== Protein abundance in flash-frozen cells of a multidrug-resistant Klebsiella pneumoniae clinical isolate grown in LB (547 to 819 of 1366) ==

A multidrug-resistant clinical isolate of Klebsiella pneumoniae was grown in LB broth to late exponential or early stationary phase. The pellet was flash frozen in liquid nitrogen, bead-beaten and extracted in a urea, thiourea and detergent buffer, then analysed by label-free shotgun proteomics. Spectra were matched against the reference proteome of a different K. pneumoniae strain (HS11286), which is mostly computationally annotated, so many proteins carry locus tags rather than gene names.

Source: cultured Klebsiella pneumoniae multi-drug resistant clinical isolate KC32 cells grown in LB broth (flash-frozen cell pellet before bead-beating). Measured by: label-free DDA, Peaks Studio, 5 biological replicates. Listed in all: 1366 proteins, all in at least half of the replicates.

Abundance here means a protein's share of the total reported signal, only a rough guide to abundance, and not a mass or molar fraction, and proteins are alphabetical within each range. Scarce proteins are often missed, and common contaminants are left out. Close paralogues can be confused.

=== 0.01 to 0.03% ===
{"gene name": "add", "name": "Adenosine deaminase"}
{"gene name": "arnC", "name": "Undecaprenyl-phosphate 4-deoxy-4-formamido-L-arabinose transferase"}
{"gene name": "aroC", "name": "Chorismate synthase"}
{"gene name": "aroK", "name": "Shikimate kinase 1"}
{"gene name": "carA", "name": "Carbamoyl phosphate synthase small chain"}
{"gene name": "cmoA", "name": "Carboxy-S-adenosyl-L-methionine synthase"}
{"gene name": "cmoB", "name": "tRNA U34 carboxymethyltransferase"}
{"gene name": "coaA", "name": "Pantothenate kinase"}
{"gene name": "cpdA", "name": "3',5'-cyclic adenosine monophosphate phosphodiesterase CpdA"}
{"gene name": "cpxR", "name": "Transcriptional regulatory protein CpxR"}
{"gene name": "dadA", "name": "D-amino acid dehydrogenase"}
{"gene name": "darP", "name": "Dual-action ribosomal maturation protein DarP"}
{"gene name": "deoC", "name": "Deoxyribose-phosphate aldolase"}
{"gene name": "dnaT", "name": "Primosomal protein 1"}
{"gene name": "dxr", "name": "1-deoxy-D-xylulose 5-phosphate reductoisomerase"}
{"gene name": "dxs", "name": "1-deoxy-D-xylulose-5-phosphate synthase"}
{"gene name": "ghrA", "name": "Glyoxylate/hydroxypyruvate reductase A"}
{"gene name": "grpE", "name": "Protein GrpE"}
{"gene name": "guaC", "name": "GMP reductase"}
{"gene name": "hemE", "name": "Uroporphyrinogen decarboxylase"}
{"gene name": "hisB", "name": "Histidine biosynthesis bifunctional protein HisB"}
{"gene name": "ispD", "name": "2-C-methyl-D-erythritol 4-phosphate cytidylyltransferase"}
{"gene name": "kbl", "name": "2-amino-3-ketobutyrate coenzyme A ligase"}
{"gene name": "kdsB", "name": "3-deoxy-manno-octulosonate cytidylyltransferase"}
{"gene name": "KPHS_00100", "name": "Ribose import binding protein RbsB"}
{"gene name": "KPHS_00170", "name": "Protein YihD"}
{"gene name": "KPHS_00550", "name": "Alpha-galactosidase"}
{"gene name": "KPHS_00840", "name": "50S ribosomal protein L31"}
{"gene name": "KPHS_00860", "name": "Cystathionine beta-lyase"}
{"gene name": "KPHS_01350", "name": "dTDP-glucose 4,6-dehydratase"}
{"gene name": "KPHS_01460", "name": "Uroporphyrinogen III methylase"}
{"gene name": "KPHS_02040", "name": "PEP-dependent phosphotransferase enzyme III"}
{"gene name": "KPHS_02430", "name": "Pseudouridine synthase"}
{"gene name": "KPHS_02750", "name": "NADPH:quinone reductase"}
{"gene name": "KPHS_02830", "name": "Single-stranded DNA-binding protein"}
{"gene name": "KPHS_04750", "name": "Metalloprotease PmbA"}
{"gene name": "KPHS_04910", "name": "Anaerobic ribonucleoside-triphosphate reductase"}
{"gene name": "KPHS_06190", "name": "Porin"}
{"gene name": "KPHS_06980", "name": "Trifunctional NAD biosynthesis/regulator protein NadR"}
{"gene name": "KPHS_07290", "name": "Small ribosomal subunit protein bS20"}
{"gene name": "KPHS_08000", "name": "Catabolite repressor/activator"}
{"gene name": "KPHS_08460", "name": "UPF0231 protein KPHS_08460"}
{"gene name": "KPHS_08900", "name": "pullulanase"}
{"gene name": "KPHS_08970", "name": "Penicillin-binding protein 1B"}
{"gene name": "KPHS_12840", "name": "Transglycosylase SLT domain protein"}
{"gene name": "KPHS_13340", "name": "Periplasmic binding protein"}
{"gene name": "KPHS_14330", "name": "Sugar-binding domain protein"}
{"gene name": "KPHS_15280", "name": "asparagine synthase (glutamine-hydrolyzing)"}
{"gene name": "KPHS_15310", "name": "N-acetylglucosamine-6-phosphate deacetylase"}
{"gene name": "KPHS_15420", "name": "Esterase YbfF"}
{"gene name": "KPHS_15540", "name": "GTP cyclohydrolase 1 type 2 homolog"}
{"gene name": "KPHS_15740", "name": "Cytochrome d terminal oxidase, polypeptide subunit I"}
{"gene name": "KPHS_16040", "name": "Phosphatase"}
{"gene name": "KPHS_16220", "name": "Urocanate hydratase"}
{"gene name": "KPHS_16700", "name": "Glutamine ABC transporter ATP-binding protein"}
{"gene name": "KPHS_16720", "name": "Glutamine ABC transporter periplasmic protein"}
{"gene name": "KPHS_18240", "name": "UPF0434 protein KPHS_18240"}
{"gene name": "KPHS_18560", "name": "Fe-S protein"}
{"gene name": "KPHS_18700", "name": "DNA 3'-5' helicase"}
{"gene name": "KPHS_19020", "name": "Glucose-1-phosphatase/inositol phosphatase"}
{"gene name": "KPHS_19030", "name": "YccJ protein"}
{"gene name": "KPHS_19250", "name": "Deferrochelatase"}
{"gene name": "KPHS_19520", "name": "dihydroorotase"}
{"gene name": "KPHS_19770", "name": "Hydrolase"}
{"gene name": "KPHS_20160", "name": "Adenylosuccinate lyase"}
{"gene name": "KPHS_21360", "name": "Catalase"}
{"gene name": "KPHS_22090", "name": "Phage shock protein PspA"}
{"gene name": "KPHS_22170", "name": "HTH-type transcriptional regulatory protein TyrR"}
{"gene name": "KPHS_23530", "name": "Pyruvate-flavodoxin oxidoreductase"}
{"gene name": "KPHS_24200", "name": "Fumarate hydratase class I"}
{"gene name": "KPHS_24290", "name": "YdgH/BhsA/McbA-like domain-containing protein"}
{"gene name": "KPHS_24960", "name": "UPF0482 protein KPHS_24960"}
{"gene name": "KPHS_25650", "name": "Aldehyde dehydrogenase"}
{"gene name": "KPHS_28360", "name": "Formate dehydrogenase-N alpha subunit"}
{"gene name": "KPHS_28500", "name": "nitrate reductase (quinone)"}
{"gene name": "KPHS_28520", "name": "Cryptic nitrate reductase 2 beta subunit"}
{"gene name": "KPHS_29520", "name": "Glutathionine S-transferase"}
{"gene name": "KPHS_29600", "name": "MarR family transcriptional regulator, transcriptional regulator for hemolysin"}
{"gene name": "KPHS_29840", "name": "Cytokinin riboside 5'-monophosphate phosphoribohydrolase"}
{"gene name": "KPHS_30620", "name": "Gluconate 2-dehydrogenase, flavoprotein subunit"}
{"gene name": "KPHS_31740", "name": "YdiY family protein"}
{"gene name": "KPHS_32070", "name": "Nitrate reductase molybdenum cofactor assembly chaperone NarJ"}
{"gene name": "KPHS_33280", "name": "Fumarylacetoacetase-like C-terminal domain-containing protein"}
{"gene name": "KPHS_33830", "name": "2-dehydro-3-deoxy-phosphogluconate aldolase"}
{"gene name": "KPHS_35220", "name": "S-adenosylhomocysteine hydrolase"}
{"gene name": "KPHS_35250", "name": "UPF0265 protein KPHS_35250"}
{"gene name": "KPHS_36210", "name": "ATP-binding protein"}
{"gene name": "KPHS_36890", "name": "Nucleoid-associated protein KPHS_36890"}
{"gene name": "KPHS_37000", "name": "FAD:protein FMN transferase"}
{"gene name": "KPHS_37490", "name": "5'-deoxynucleotidase"}
{"gene name": "KPHS_37570", "name": "Phosphoesterase"}
{"gene name": "KPHS_38050", "name": "Aminotransferase"}
{"gene name": "KPHS_39000", "name": "Exopolyphosphatase"}
{"gene name": "KPHS_39490", "name": "Nitrogen regulatory protein P-II"}
{"gene name": "KPHS_40870", "name": "Transcriptional repressor MprA"}
{"gene name": "KPHS_41140", "name": "Arabinose 5-phosphate isomerase"}
{"gene name": "KPHS_41790", "name": "Murein hydrolase activator NlpD"}
{"gene name": "KPHS_42450", "name": "Membrane-bound lytic murein transglycosylase A"}
{"gene name": "KPHS_42540", "name": "Sirohydrochlorin cobaltochelatase"}
{"gene name": "KPHS_43070", "name": "Protein tas"}
{"gene name": "KPHS_45750", "name": "ADP-ribose pyrophosphatase"}
{"gene name": "KPHS_46480", "name": "NAD(P)-binding dehydrogenase"}
{"gene name": "KPHS_47010", "name": "Uncharacterized N-acetyltransferase YhbS"}
{"gene name": "KPHS_47440", "name": "Intermembrane phospholipid transport system ATP-binding protein MlaF"}
{"gene name": "KPHS_47530", "name": "Nitrogen regulatory protein"}
{"gene name": "KPHS_47650", "name": "Glutamate synthase"}
{"gene name": "KPHS_48690", "name": "Large ribosomal subunit protein uL3"}
{"gene name": "KPHS_48880", "name": "Probable ATP-binding protein YheS"}
{"gene name": "KPHS_49050", "name": "Nitrite reductase (NADH) small subunit"}
{"gene name": "KPHS_49270", "name": "DNA-binding dual transcriptional regulator OmpR"}
{"gene name": "KPHS_50720", "name": "Kinase"}
{"gene name": "KPHS_50750", "name": "DUF3053 domain-containing protein"}
{"gene name": "KPHS_50970", "name": "Selenocysteine-specific elongation factor"}
{"gene name": "KPHS_51240", "name": "Lipopolysaccharide heptosyltransferase 1"}
{"gene name": "KPHS_51350", "name": "3-deoxy-D-manno-octulosonic acid transferase"}
{"gene name": "lamB", "name": "Maltoporin"}
{"gene name": "lipB", "name": "Octanoyltransferase"}
{"gene name": "lolA", "name": "Outer-membrane lipoprotein carrier protein"}
{"gene name": "lpp", "name": "Major outer membrane lipoprotein Lpp"}
{"gene name": "lptA", "name": "Lipopolysaccharide export system protein LptA"}
{"gene name": "mdoH", "name": "Glucans biosynthesis glucosyltransferase H"}
{"gene name": "minC", "name": "Probable septum site-determining protein MinC"}
{"gene name": "minE", "name": "Cell division topological specificity factor"}
{"gene name": "mnmG", "name": "tRNA uridine 5-carboxymethylaminomethyl modification enzyme MnmG"}
{"gene name": "mqo", "name": "Probable malate:quinone oxidoreductase"}
{"gene name": "mutS", "name": "DNA mismatch repair protein MutS"}
{"gene name": "nfo", "name": "Probable endonuclease 4"}
{"gene name": "nqrA", "name": "Na(+)-translocating NADH-quinone reductase subunit A"}
{"gene name": "nusB", "name": "Transcription antitermination protein NusB"}
{"gene name": "prfB", "name": "Peptide chain release factor 2"}
{"gene name": "purD", "name": "Phosphoribosylamine--glycine ligase"}
{"gene name": "queF", "name": "NADPH-dependent 7-cyano-7-deazaguanine reductase"}
{"gene name": "rapZ", "name": "RNase adapter protein RapZ"}
{"gene name": "rbfA", "name": "Ribosome-binding factor A"}
{"gene name": "rbsD", "name": "D-ribose pyranase"}
{"gene name": "rbsK", "name": "Ribokinase"}
{"gene name": "recR", "name": "Recombination protein RecR"}
{"gene name": "rhlE", "name": "ATP-dependent RNA helicase RhlE"}
{"gene name": "rlmI", "name": "Ribosomal RNA large subunit methyltransferase I"}
{"gene name": "rlmJ", "name": "Ribosomal RNA large subunit methyltransferase J"}
{"gene name": "rnc", "name": "Ribonuclease 3"}
{"gene name": "rplP", "name": "Large ribosomal subunit protein uL16"}
{"gene name": "rplQ", "name": "Large ribosomal subunit protein bL17"}
{"gene name": "rpmA", "name": "Large ribosomal subunit protein bL27"}
{"gene name": "rpmG", "name": "Large ribosomal subunit protein bL33"}
{"gene name": "rpsI", "name": "Small ribosomal subunit protein uS9"}
{"gene name": "rraB", "name": "Regulator of ribonuclease activity B"}
{"gene name": "speB", "name": "Agmatinase"}
{"gene name": "thyA", "name": "Thymidylate synthase"}
{"gene name": "ttcA", "name": "tRNA-cytidine(32) 2-sulfurtransferase"}
{"gene name": "wecE", "name": "dTDP-4-amino-4,6-dideoxygalactose transaminase"}
{"gene name": "yaaA", "name": "DNA-binding and peroxide stress resistance protein YaaA"}

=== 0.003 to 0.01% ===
{"gene name": "apaH", "protein": "Bis(5'-nucleosyl)-tetraphosphatase, symmetrical"}
{"gene name": "apt", "protein": "Adenine phosphoribosyltransferase"}
{"gene name": "bamC", "protein": "Outer membrane protein assembly factor BamC"}
{"gene name": "btuB", "protein": "Vitamin B12 transporter BtuB"}
{"gene name": "coaBC", "protein": "Coenzyme A biosynthesis bifunctional protein CoaBC"}
{"gene name": "cobB", "protein": "NAD-dependent protein deacylase"}
{"gene name": "cysH", "protein": "Phosphoadenosine 5'-phosphosulfate reductase"}
{"gene name": "cysJ", "protein": "Sulfite reductase"}
{"gene name": "dcyD", "protein": "D-cysteine desulfhydrase"}
{"gene name": "ftsY", "protein": "Signal recognition particle receptor FtsY"}
{"gene name": "glgC", "protein": "Glucose-1-phosphate adenylyltransferase"}
{"gene name": "glnE", "protein": "Bifunctional glutamine synthetase adenylyltransferase/adenylyl-removing enzyme"}
{"gene name": "glpE", "protein": "Thiosulfate sulfurtransferase GlpE"}
{"gene name": "gsk", "protein": "Guanosine-inosine kinase"}
{"gene name": "hemF", "protein": "Oxygen-dependent coproporphyrinogen-III oxidase"}
{"gene name": "hemH", "protein": "Ferrochelatase"}
{"gene name": "hisF", "protein": "Imidazole glycerol phosphate synthase subunit HisF"}
{"gene name": "hisH", "protein": "Imidazole glycerol phosphate synthase subunit HisH"}
{"gene name": "hmp", "protein": "Flavohemoprotein"}
{"gene name": "htpX", "protein": "Protease HtpX"}
{"gene name": "hutH", "protein": "Histidine ammonia-lyase"}
{"gene name": "ihfA", "protein": "Integration host factor subunit alpha"}
{"gene name": "ilvD", "protein": "Dihydroxy-acid dehydratase"}
{"gene name": "KPHS_00530", "protein": "Helix-turn-helix regulatory protein"}
{"gene name": "KPHS_02780", "protein": "Aminotransferase"}
{"gene name": "KPHS_03990", "protein": "Succinate dehydrogenase iron-sulfur subunit"}
{"gene name": "KPHS_04720", "protein": "Thioredoxin-like protein"}
{"gene name": "KPHS_06180", "protein": "Aldehyde dehydrogenase"}
{"gene name": "KPHS_06630", "protein": "Phosphoglycerol transferase I"}
{"gene name": "KPHS_06740", "protein": "YbaK/aminoacyl-tRNA synthetase-associated domain-containing protein"}
{"gene name": "KPHS_09470", "protein": "D,D-heptose 1,7-bisphosphate phosphatase"}
{"gene name": "KPHS_10540", "protein": "Delta-aminolevulinic acid dehydratase"}
{"gene name": "KPHS_11130", "protein": "Geranyltranstransferase"}
{"gene name": "KPHS_11370", "protein": "DNA-binding transcriptional regulator BolA"}
{"gene name": "KPHS_12160", "protein": "ABC transporter ATP-binding protein YbbL"}
{"gene name": "KPHS_13420", "protein": "Aldo/keto reductase"}
{"gene name": "KPHS_15230", "protein": "Magnesium and cobalt efflux protein CorC"}
{"gene name": "KPHS_15900", "protein": "Phospho-2-dehydro-3-deoxyheptonate aldolase"}
{"gene name": "KPHS_15940", "protein": "Galactose-1-phosphate uridylyltransferase"}
{"gene name": "KPHS_16010", "protein": "Molybdate transporter periplasmic protein"}
{"gene name": "KPHS_16760", "protein": "Outer membrane protein X"}
{"gene name": "KPHS_17750", "protein": "Lipoprotein"}
{"gene name": "KPHS_17800", "protein": "Low specificity L-threonine aldolase"}
{"gene name": "KPHS_19040", "protein": "NAD(P)H dehydrogenase (quinone)"}
{"gene name": "KPHS_19340", "protein": "Oxidoreductase component"}
{"gene name": "KPHS_20060", "protein": "Putrescine-binding periplasmic protein"}
{"gene name": "KPHS_21240", "protein": "Periplasmic protein"}
{"gene name": "KPHS_21480", "protein": "Outer membrane protein W"}
{"gene name": "KPHS_21720", "protein": "Peptidase S49 domain protein"}
{"gene name": "KPHS_23450", "protein": "Oxidoreductase"}
{"gene name": "KPHS_26120", "protein": "Uncharacterized protein"}
{"gene name": "KPHS_28350", "protein": "Formate dehydrogenase iron-sulfur subunit"}
{"gene name": "KPHS_28370", "protein": "Formate dehydrogenase, nitrate inducible, alpha subunit, selenocysteine-containing"}
{"gene name": "KPHS_28780", "protein": "Lipoprotein YgdI/YgdR-like SH3-like domain-containing protein"}
{"gene name": "KPHS_29300", "protein": "S-(hydroxymethyl)glutathione dehydrogenase"}
{"gene name": "KPHS_29800", "protein": "Cyclopropane-fatty-acyl-phospholipid synthase"}
{"gene name": "KPHS_30280", "protein": "DUF535 domain-containing protein"}
{"gene name": "KPHS_31450", "protein": "DUF1852 domain-containing protein"}
{"gene name": "KPHS_31550", "protein": "Phospho-2-dehydro-3-deoxyheptonate aldolase"}
{"gene name": "KPHS_31960", "protein": "Thymidine kinase"}
{"gene name": "KPHS_33370", "protein": "tRNA threonylcarbamoyladenosine biosynthesis protein TsaB"}
{"gene name": "KPHS_33430", "protein": "L-serine dehydratase"}
{"gene name": "KPHS_34670", "protein": "High-molecular-weight nonribosomal peptide/polyketide synthetase 1 (HMWP1)"}
{"gene name": "KPHS_36320", "protein": "Periplasmic beta-glucosidase"}
{"gene name": "KPHS_36400", "protein": "Phospho-beta-glucosidase"}
{"gene name": "KPHS_36550", "protein": "S-formylglutathione hydrolase"}
{"gene name": "KPHS_36630", "protein": "Fructose-specific PTS family enzyme IIB'BC component"}
{"gene name": "KPHS_36670", "protein": "Uncharacterized protein"}
{"gene name": "KPHS_36690", "protein": "Elongation factor P-like protein"}
{"gene name": "KPHS_37670", "protein": "Histidine ABC transporter periplasmic substrate-binding protein"}
{"gene name": "KPHS_38690", "protein": "Transketolase"}
{"gene name": "KPHS_40700", "protein": "DNA-binding protein"}
{"gene name": "KPHS_40960", "protein": "Fructose-1-phosphatase"}
{"gene name": "KPHS_42880", "protein": "N-acetylmuramoyl-L-alanine amidase AmiC"}
{"gene name": "KPHS_43880", "protein": "Single-stranded-DNA-specific exonuclease RecJ"}
{"gene name": "KPHS_45450", "protein": "Uncharacterized protein"}
{"gene name": "KPHS_47080", "protein": "Lipoprotein NlpI"}
{"gene name": "KPHS_47860", "protein": "Ribonuclease G"}
{"gene name": "KPHS_47870", "protein": "dTTP/UTP pyrophosphatase"}
{"gene name": "KPHS_48390", "protein": "Trk system potassium uptake protein TrkA"}
{"gene name": "KPHS_50710", "protein": "Sugar phosphate isomerase/epimerase"}
{"gene name": "KPHS_51300", "protein": "Deacetylase"}
{"gene name": "KPHS_51400", "protein": "Large ribosomal subunit protein bL28"}
{"gene name": "KPHS_51670", "protein": "Fructose-1,6-bisphosphatase"}
{"gene name": "KPHS_51850", "protein": "alpha-D-xyloside xylohydrolase"}
{"gene name": "KPHS_53000", "protein": "Phosphate-binding protein PstS"}
{"gene name": "KPHS_p201590", "protein": "Plasmid partition protein A"}
{"gene name": "lpxA", "protein": "Acyl-[acyl-carrier-protein]--UDP-N-acetylglucosamine O-acyltransferase"}
{"gene name": "msrB", "protein": "Peptide methionine sulfoxide reductase MsrB"}
{"gene name": "mtlD", "protein": "Mannitol-1-phosphate 5-dehydrogenase"}
{"gene name": "murG", "protein": "UDP-N-acetylglucosamine--N-acetylmuramyl-(pentapeptide) pyrophosphoryl-undecaprenol N-acetylglucosamine transferase"}
{"gene name": "murI", "protein": "Glutamate racemase"}
{"gene name": "orn", "protein": "Oligoribonuclease"}
{"gene name": "potA", "protein": "Spermidine/putrescine import ATP-binding protein PotA"}
{"gene name": "ppk", "protein": "Polyphosphate kinase"}
{"gene name": "prmB", "protein": "Ribosomal protein uL3 glutamine methyltransferase"}
{"gene name": "proA", "protein": "Gamma-glutamyl phosphate reductase"}
{"gene name": "purT", "protein": "Formate-dependent phosphoribosylglycinamide formyltransferase"}
{"gene name": "pyrI", "protein": "Aspartate carbamoyltransferase regulatory chain"}
{"gene name": "rlmB", "protein": "23S rRNA (guanosine-2'-O-)-methyltransferase RlmB"}
{"gene name": "rlmG", "protein": "Ribosomal RNA large subunit methyltransferase G"}
{"gene name": "rnfG", "protein": "Ion-translocating oxidoreductase complex subunit G"}
{"gene name": "rplN", "protein": "Large ribosomal subunit protein uL14"}
{"gene name": "rpsR", "protein": "Small ribosomal subunit protein bS18"}
{"gene name": "rsgA", "protein": "Small ribosomal subunit biogenesis GTPase RsgA"}
{"gene name": "rsmA", "protein": "Ribosomal RNA small subunit methyltransferase A"}
{"gene name": "selD", "protein": "Selenide, water dikinase"}
{"gene name": "smrB", "protein": "Ribosome rescue factor SmrB"}
{"gene name": "tadA", "protein": "tRNA-specific adenosine deaminase"}
{"gene name": "tmk", "protein": "Thymidylate kinase"}
{"gene name": "tolQ", "protein": "Tol-Pal system protein TolQ"}
{"gene name": "trmJ", "protein": "tRNA (cytidine/uridine-2'-O-)-methyltransferase TrmJ"}
{"gene name": "truA", "protein": "tRNA pseudouridine synthase A"}
{"gene name": "truB", "protein": "tRNA pseudouridine synthase B"}
{"gene name": "truD", "protein": "tRNA pseudouridine synthase D"}
{"gene name": "ubiU", "protein": "Ubiquinone biosynthesis protein UbiU"}
{"gene name": "ureE", "protein": "Urease accessory protein UreE"}
{"gene name": "uvrB", "protein": "UvrABC system protein B"}
{"gene name": "uxaC", "protein": "Uronate isomerase"}
{"gene name": "wecF", "protein": "TDP-N-acetylfucosamine:lipid II N-acetylfucosaminyltransferase"}
{"gene name": "zapE", "protein": "Cell division protein ZapE"}